**Saccharomyces cerevisiae BNI4 (Protein BNI4)**

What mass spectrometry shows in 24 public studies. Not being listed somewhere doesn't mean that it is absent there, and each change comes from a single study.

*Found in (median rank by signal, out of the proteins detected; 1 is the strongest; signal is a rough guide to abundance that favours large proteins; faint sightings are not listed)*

• cultured cells — no. 2100 of 3800 (18 studies, middle half 1700 to 2400)

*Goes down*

• clarified lysate of Saccharomyces cerevisiae BY4742 cells from log-phase culture | desiccated and rehydrated soluble fraction vs total lysate | 1.5x (n=3)

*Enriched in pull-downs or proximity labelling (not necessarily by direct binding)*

• anti-GFP pull-downs from rapamycin-treated Saccharomyces cerevisiae cells | eGFP-Atg8 pull-down vs untagged control | 2.1x (n=4)
• streptavidin pull-downs from Saccharomyces cerevisiae cells overexpressing Pex3 under the TEF1 promoter, grown in YPAD with biotin | Pex3-TurboID pull-down vs control without TurboID, both with 100 µM biotin for 3 h | quantified only in Pex3-TurboID (n=3)
• streptavidin pull-downs from Saccharomyces cerevisiae cells | Tpk2-TurboID pull-down vs wild type without TurboID | 3.7x (n=2)

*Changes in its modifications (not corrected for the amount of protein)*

• S133 phosphorylation (P53858): Saccharomyces cerevisiae BY4741 cells | starvation vs exponential growth | 3x lower (n=2)
• S281 phosphorylation (P53858): Saccharomyces cerevisiae cells grown in SD medium | heat shock vs exponential growth, both untreated | 3.7x higher (n=3)
• S349 phosphorylation (P53858): Saccharomyces cerevisiae BY4741 cells | starvation vs exponential growth | 2.3x lower (n=2)
• S36 phosphorylation (P53858): Saccharomyces cerevisiae BY4741 cells | starvation vs exponential growth | quantified only in Exponential (n=2)
• S364 phosphorylation (P53858): W303 Saccharomyces cerevisiae cells synchronized in G1 with alpha factor and released | nocodazole mitotic arrest (90 min) vs early S-phase (30 min) after release from G1 | 1.5x higher (n=3)
• S364 phosphorylation (P53858): Saccharomyces cerevisiae cells grown in SD medium | PKA inhibitor vs untreated, in exponential growth | 4.1x lower (n=3)
• S364 phosphorylation (P53858): Saccharomyces cerevisiae BY4741 cells | starvation vs exponential growth | quantified only in Exponential (n=2)
• S524 phosphorylation (P53858): Saccharomyces cerevisiae cells grown in SD medium | 8 days of starvation vs exponential growth, both untreated | 21x lower (n=3)
• S524 phosphorylation (P53858): Saccharomyces cerevisiae cells grown in SD medium | heat shock vs exponential growth, both untreated | 3.9x lower (n=3)
• S530 phosphorylation (P53858): Saccharomyces cerevisiae cells grown in SD medium | heat shock vs exponential growth, both untreated | quantified only in exponential untreated (n=3)
• S556 phosphorylation (P53858): W303 Saccharomyces cerevisiae cells synchronized in G1 with alpha factor and released | nocodazole mitotic arrest (90 min) vs early S-phase (30 min) after release from G1 | 2.7x lower (n=3)
• S560 phosphorylation (P53858): Saccharomyces cerevisiae wild-type cells grown in synthetic dextrose complete medium | nitrogen starvation vs exponential growth, wild type | 2.2x lower (n=6)
• S570 phosphorylation (P53858): Saccharomyces cerevisiae cells grown in SD medium | 8 days of starvation vs exponential growth, both untreated | 4x higher (n=3)
• S570 phosphorylation (P53858): Saccharomyces cerevisiae cells grown in SD medium | heat shock vs exponential growth, both untreated | 3.9x higher (n=3)
• S574 phosphorylation (P53858): Saccharomyces cerevisiae wild-type cells grown in synthetic dextrose complete medium | nitrogen starvation vs exponential growth, wild type | 1.5x higher (n=6)
• S618 phosphorylation (P53858): Saccharomyces cerevisiae cells grown in SD medium | heat shock vs exponential growth, both untreated | 3x higher (n=3)
• S618 phosphorylation (P53858): Saccharomyces cerevisiae BY4741 cells | starvation vs exponential growth | 3.7x lower (n=2)
• S746 phosphorylation (P53858): Saccharomyces cerevisiae BY4741 cells | starvation vs exponential growth | 4.7x lower (n=2)
• S786 phosphorylation (P53858): Saccharomyces cerevisiae BY4741 cells | starvation vs exponential growth | 5x lower (n=2)
• S817 phosphorylation (P53858): Saccharomyces cerevisiae BY4741 cells | starvation vs exponential growth | quantified only in Exponential (n=2)
• S91 phosphorylation (P53858): Saccharomyces cerevisiae BY4741 cells | starvation vs exponential growth | 2x lower (n=2)
• T410 phosphorylation (P53858): Saccharomyces cerevisiae cells grown in SD medium | 8 days of starvation vs exponential growth, both untreated | quantified only in day 8 untreated (n=3)
• T410 phosphorylation (P53858): Saccharomyces cerevisiae wild-type cells grown in synthetic dextrose complete medium | nitrogen starvation vs exponential growth, wild type | 1.7x lower (n=6)
• T769 phosphorylation (P53858): W303 Saccharomyces cerevisiae cells synchronized in G1 with alpha factor and released | nocodazole mitotic arrest (90 min) vs early S-phase (30 min) after release from G1 | 1.7x lower (n=3)
• T769 phosphorylation (P53858): Saccharomyces cerevisiae wild-type cells grown in synthetic dextrose complete medium | nitrogen starvation vs exponential growth, wild type | 3x lower (n=6)